**Proteome of Escherichia coli BW25113 lacking the CP4-57 prophage compared with wild type**

Two E. coli BW25113 strains were grown in LB to mid-log phase and compared: one with the cryptic prophage CP4-57 removed, and wild type. CP4-57 is integrated at ssrA, the gene for tmRNA, which frees stalled ribosomes through trans-translation. The study asks how losing the prophage changes which ribosome rescue systems the cell relies on.

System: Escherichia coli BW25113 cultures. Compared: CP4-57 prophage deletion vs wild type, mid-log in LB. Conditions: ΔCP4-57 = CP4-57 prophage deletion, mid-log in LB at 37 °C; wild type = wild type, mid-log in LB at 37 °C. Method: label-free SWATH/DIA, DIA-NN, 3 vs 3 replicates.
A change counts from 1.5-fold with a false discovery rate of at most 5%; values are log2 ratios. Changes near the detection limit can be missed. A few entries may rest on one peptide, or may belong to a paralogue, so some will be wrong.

Of 1906 proteins compared, 42 were higher and 48 lower in “ΔCP4-57” than in “wild type”.

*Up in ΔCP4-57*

| gene name | name | log2 ratio | replicates agreeing |
| --- | --- | --- | --- |
| zntR | HTH-type transcriptional regulator ZntR | +2.6 | 3/3 |
| nmpC | Putative outer membrane porin protein NmpC | +2.6 | 3/3 |
| gatD | Galactitol 1-phosphate 5-dehydrogenase | +1.7 | 3/3 |
| yfdH | Prophage bactoprenol glucosyl transferase homolog | +1.3 | 3/3 |
| mcrB | Type IV methyl-directed restriction enzyme EcoKMcrB subunit | +1.3 | 3/3 |
| yafN | Antitoxin YafN | +1.2 | 3/3 |
| ydbK | Probable pyruvate-flavodoxin oxidoreductase | +1.1 | 3/3 |
| lgoR | Probable HTH-type transcriptional regulator LgoR | +1.1 | 3/3 |
| astC | Succinylornithine transaminase | +1.1 | 2/2 |
| intF | Prophage integrase IntF | +1.0 | 3/3 |
| tsuB | Putative sulfur carrier protein TsuB | +1.0 | 3/3 |
| tcyP | L-cystine transporter TcyP | +0.9 | 3/3 |
| evgA | DNA-binding transcriptional activator EvgA | +0.9 | 3/3 |
| cysA | Sulfate/thiosulfate import ATP-binding protein CysA | +0.9 | 3/3 |
| lsrF | 3-hydroxy-5-phosphonooxypentane-2,4-dione thiolase | +0.8 | 3/3 |
| dusC | tRNA-dihydrouridine(16) synthase | +0.8 | 3/3 |
| dnaJ | Chaperone protein DnaJ | +0.8 | 3/3 |
| fpr | Flavodoxin/ferredoxin--NADP reductase | +0.8 | 3/3 |
| pspB | Phage shock protein B | +0.8 | 3/3 |
| fumC | Fumarate hydratase class II | +0.8 | 3/3 |
| ycjF | UPF0283 membrane protein YcjF | +0.8 | 3/3 |
| hspQ | Heat shock protein HspQ | +0.8 | 3/3 |
| dnaK | Chaperone protein DnaK | +0.8 | 3/3 |
| torR | TorCAD operon transcriptional regulatory protein TorR | +0.7 | 3/3 |
| ghrA | Glyoxylate/hydroxypyruvate reductase A | +0.7 | 3/3 |
| hslO | 33 kDa chaperonin | +0.7 | 3/3 |
| rplL | Large ribosomal subunit protein bL12 | +0.7 | 3/3 |
| entB | Enterobactin synthase component B | +0.7 | 3/3 |
| maa | Maltose O-acetyltransferase | +0.7 | 3/3 |
| glf | UDP-galactopyranose mutase | +0.7 | 3/3 |
| sodA | Superoxide dismutase [Mn] | +0.7 | 3/3 |
| mraZ | Transcriptional regulator MraZ | +0.7 | 3/3 |
| fxsA | UPF0716 protein FxsA | +0.6 | 3/3 |
| ygiM | Uncharacterized protein YgiM | +0.6 | 3/3 |
| lldP | L-lactate permease | +0.6 | 3/3 |
| rfbA | Glucose-1-phosphate thymidylyltransferase 1 | +0.6 | 3/3 |
| speE | Polyamine aminopropyltransferase | +0.6 | 3/3 |
| cysP | Thiosulfate-binding protein | +0.6 | 3/3 |
| htpG | Chaperone protein HtpG | +0.6 | 3/3 |
| ybeZ | PhoH-like protein | +0.6 | 3/3 |
| nfuA | Fe/S biogenesis protein NfuA | +0.6 | 3/3 |
| gabD | Succinate-semialdehyde dehydrogenase [NADP(+)] GabD | +0.6 | 3/3 |

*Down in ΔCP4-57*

| gene | description | log2 ratio | replicates agreeing |
| --- | --- | --- | --- |
| tdcC | Threonine/serine transporter TdcC | -1.7 | 3/3 |
| nirD | Nitrite reductase (NADH) small subunit | -1.4 | 3/3 |
| gadA/gadB | Glutamate decarboxylase alpha | -1.4 | 3/3 |
| ilvC | Ketol-acid reductoisomerase (NADP(+)) | -1.2 | 3/3 |
| ycaC | Probable hydrolase YcaC | -1.2 | 2/2 |
| tdcB | L-threonine dehydratase catabolic TdcB | -1.2 | 3/3 |
| ubiT | Ubiquinone biosynthesis accessory factor UbiT | -1.2 | 3/3 |
| tdcE | PFL-like enzyme TdcE | -1.2 | 3/3 |
| ykgE | Uncharacterized protein YkgE | -1.1 | 3/3 |
| yaiW | Uncharacterized protein YaiW | -1.1 | 2/2 |
| ykgF | Uncharacterized electron transport protein YkgF | -1.1 | 3/3 |
| ykgG | Uncharacterized protein YkgG | -1.1 | 3/3 |
| ompF | Outer membrane porin F | -1.0 | 3/3 |
| nirB | Nitrite reductase (NADH) large subunit | -1.0 | 3/3 |
| ilvN | Acetolactate synthase isozyme 1 small subunit | -1.0 | 3/3 |
| ibpB | Small heat shock protein IbpB | -1.0 | 3/3 |
| ansB | L-asparaginase 2 | -1.0 | 3/3 |
| nudL | Uncharacterized Nudix hydrolase NudL | -0.9 | 3/3 |
| hypE | Carbamoyl dehydratase HypE | -0.9 | 2/2 |
| yccJ | Uncharacterized protein YccJ | -0.9 | 3/3 |
| gntT | High-affinity gluconate transporter | -0.9 | 2/2 |
| fecB | Fe(3+) dicitrate-binding periplasmic protein FecB | -0.9 | 3/3 |
| garR | 2-hydroxy-3-oxopropionate reductase | -0.8 | 3/3 |
| ilvE | Branched-chain-amino-acid aminotransferase | -0.8 | 3/3 |
| ilvB | Acetolactate synthase isozyme 1 large subunit | -0.8 | 3/3 |
| ygdI | Uncharacterized lipoprotein YgdI | -0.8 | 3/3 |
| fecA | Fe(3+) dicitrate transport protein FecA | -0.8 | 3/3 |
| nikD | Nickel import ATP-binding protein NikD | -0.8 | 3/3 |
| glpC | Anaerobic glycerol-3-phosphate dehydrogenase subunit C | -0.8 | 3/3 |
| narJ | Nitrate reductase molybdenum cofactor assembly chaperone NarJ | -0.8 | 3/3 |
| yjjI | Uncharacterized protein YjjI | -0.8 | 3/3 |
| narH/narY | Respiratory nitrate reductase 1 beta chain | -0.8 | 3/3 |
| ydjY | Uncharacterized protein YdjY | -0.7 | 3/3 |
| dmsB | Anaerobic dimethyl sulfoxide reductase chain B | -0.7 | 3/3 |
| wrbA | NAD(P)H dehydrogenase (quinone) | -0.7 | 3/3 |
| yjiM | Putative dehydratase subunit YjiM | -0.7 | 3/3 |
| ydeN | Uncharacterized sulfatase YdeN | -0.7 | 3/3 |
| ilvD | Dihydroxy-acid dehydratase | -0.7 | 3/3 |
| acuI | Probable acrylyl-CoA reductase AcuI | -0.7 | 3/3 |
| hybC | Hydrogenase-2 large chain | -0.7 | 3/3 |
| fimA | Type-1 fimbrial protein, A chain | -0.6 | 3/3 |
| yjbJ | UPF0337 protein YjbJ | -0.6 | 3/3 |
| pepE | Peptidase E | -0.6 | 3/3 |
| nikA | Nickel-binding periplasmic protein | -0.6 | 3/3 |
| udp | Uridine phosphorylase | -0.6 | 3/3 |
| dsdA | D-serine dehydratase | -0.6 | 3/3 |
| ilvA | L-threonine dehydratase biosynthetic IlvA | -0.6 | 3/3 |
| galT | Galactose-1-phosphate uridylyltransferase | -0.6 | 3/3 |

Chaperones DnaK, DnaJ, HtpG and HslO rise modestly, while branched-chain amino acid synthesis enzymes (IlvB, IlvN, IlvC, IlvE), the anaerobic threonine-degradation proteins TdcB, TdcC and TdcE, and nitrite reductase NirBD fall.